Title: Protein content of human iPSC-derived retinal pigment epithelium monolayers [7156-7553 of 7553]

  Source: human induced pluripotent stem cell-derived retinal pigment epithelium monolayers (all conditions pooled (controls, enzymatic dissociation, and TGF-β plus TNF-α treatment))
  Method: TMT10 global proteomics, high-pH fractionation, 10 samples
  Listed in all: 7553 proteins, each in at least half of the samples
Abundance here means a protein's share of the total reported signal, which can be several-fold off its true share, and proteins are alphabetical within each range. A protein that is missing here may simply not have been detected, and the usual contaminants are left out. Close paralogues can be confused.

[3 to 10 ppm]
ACP3; ADGRA2; ALG12; ALKBH1; ANKH; AP4S1; ARHGEF16; ARHGEF28; ASH1L; C1GALT1; CALB1/CALB2; CCDC120; CELSR1; CNTFR; COL14A1; DALRD3.
EEF1AKMT1; FAT4; FHIP1B; FRA10AC1; FSTL3; GAL; GAREM1; GPX7; HDAC10; IGFBP3; JPH2; KCNQ4; MAP7D3; MTFMT; NEURL4; NME4.
PCSK1N; PLEKHA3; POLR2F; PTPRS; PTPRU; SFXN4; SLC1A5; SMOC1; SRP19; STN1; TCF7L2; TRPS1; WDR89.

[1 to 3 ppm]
ABCA7; ABHD13; ACTB; ACTN2; ACVR1; ADCK1; ADNP2; AFM; AGR2/AGR3; ALKBH4; ANLN.
AP4E1; APOBEC3B/APOBEC3A; ARAP3; ARHGEF26; ARHGEF3; ATP6V0D2; ATP7B; BCL7B; C14orf93; C1orf43; C8orf33.
CANT1; CCDC32; CCND1; CCND2; CCNDBP1; CD83; CDCA7L; CDKL5; CEP112; CEP120; CEP192.
CEP78; CEP85; CFAP410; CFAP97; CHI3L1; CHRAC1; CHST11; CNEP1R1; CNTN3; COL5A1; COP1.
CRX; CRYBA1; CSAD; CTDSP1; CTNNA3; CYB5R4; CYRIA; DBNDD1; DBP; DDX55; DEGS1.
DENND11; DENND6A; DHPS; DNAAF2; DNAJB9; DOCK11; DOCK6; DPH1; DPH2; DPH6; DPH7.
E4F1; ECE1; ECHDC2; EDRF1; EEPD1; EFCAB7; ELF2; ENTPD8; EPHB4; ERO1B; FAM219A.
FASTKD3; FBXO30; FBXW5; FBXW8; FNTB; FOXC2; FRRS1; FRRS1L; FXYD6; GANC; GAS1.
GGT5; GINS3; GINS4; GNG2; GPAM; GPN3; GPR107; GPR137; GSX2/GSX1; GTF2IRD1; GUF1.
HACD1; HAUS1; HDAC8; HEATR6; HELZ2; HERPUD1; HPDL; HYAL2; ICMT; IGFBP4; IGSF8.
IL1RAP; IMPA2; ING3; INVS; IRAK2; ITGB1BP1; JADE3; JMJD6; KANSL2; KCTD1; KCTD10.
KCTD21; KHK; KIF11; KIN; KLHDC4; KLHL18; KNOP1; KRIT1; LDHD; LGALS8; LNX2.
LRIG2; LRRC8D; MACIR; MANBAL; MAP3K4; MBTD1; MED30; METAP1D; METRN; MEX3C; MFHAS1.
MFRP; MFSD5; MIGA2; MLLT10; MNT; MOCS2; MRAS; MRPL14; MRPL17; MRPS18C; MRPS21.
MRS2; MT-ND4; MXRA5; MYH2; MZT1; NAT1; NFATC2IP; NHLRC1; NME6; NR1H2; NSMAF.
NSUN5; NTAQ1; NYNRIN; OXNAD1; PANK1; PBX2; PCMTD1; PDGFRL; PDIA2; PEX11G; PGS1.
PHLPP1; PIGN; PLCXD3; PLEKHG1; PLSCR3; POLR2K; POLRMT; PPP1R14B; PPP1R16A; PPP1R3G; PPT2.
PRIM2; PRIMPOL; PRKAG2; PROM1; PRUNE2; PSMG3; PTPRJ; PUS3; RARB/RARA; RAVER2; RC3H1.
RC3H2; RCBTB1; RCBTB2; RCE1; RCN3; REL; RFFL; RFX3; RFXAP; RHOBTB3; RIN1.
RIN3; RNASEH2B; RNF41; RPAP2; RPS6KB2; RRM2; RRP7A; RSBN1L; RUNX1T1; S100P; SEC61G.
SENP1; SESN1; SESTD1; SFXN5; SLC11A2; SLC16A2; SLC26A6; SLC27A6; SLC29A1; SLC29A3; SLC30A6.
SLC44A3; SLC6A8; SLCO4A1; SLX4; SMIM13; SMIM19; SMIM8; SNCG; STARD3; STAT5A; SYS1.
TADA2B; TAF5L; TASP1; TCTN2; TFDP2; TGS1; THADA; TIMELESS; TLE1; TMEM102; TMEM143.
TMEM161A; TMEM248; TMEM256; TMEM259; TPBG; TRIM63/TRIM54/TRIM55; TRIM68; TRIM9; TRIT1; TRO; TTC13.
TTF2; TXNDC15; TXNL4B; UBE2J2; UBTD1; USP33; USP35; USP36; VANGL2; VSIR; WDFY2.
WDHD1; WDR17; WHAMM; WNK3; WTIP; ZBTB1; ZBTB10; ZBTB11; ZBTB43; ZC3H6; ZGPAT.
ZKSCAN4/ZKSCAN3; ZNF280D; ZNF281; ZNF335; ZNF407; ZNF446; ZNF668; ZNF672; ZNF827.

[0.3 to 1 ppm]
ACTR6; ALKBH7; AMBRA1; ANKRD44; ANKRD52; AXL; BRPF3; CLDN3; DFFB; EIF1B; EVA1B; EYA4; FAM168B; GEMIN7; IFI35; KIF4A/KIF4B; LCMT2; MAGEA10; MED13L.
METTL15/METTL15P1; NOM1; OAS3; PAPSS2; PASK; PCDH18; PLAUR; PMM1; PPP4R3B; PTAR1; RANBP17; RGP1; RHOQ; RIMS3; RNF34; SIX4; SLC25A14; TENT2; TMEM126B.
TOP3A; TRMT11; TRPV4; VPS54; ZDHHC4; ZNF771.

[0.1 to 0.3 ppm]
ABHD17A; ANAPC13; FBH1; FBXO33; FSIP1; MPDU1; MSX2; PXYLP1; TRAF3IP2; UNC93B1; ZNF131.

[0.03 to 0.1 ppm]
CARNS1; FANCI; RMI1.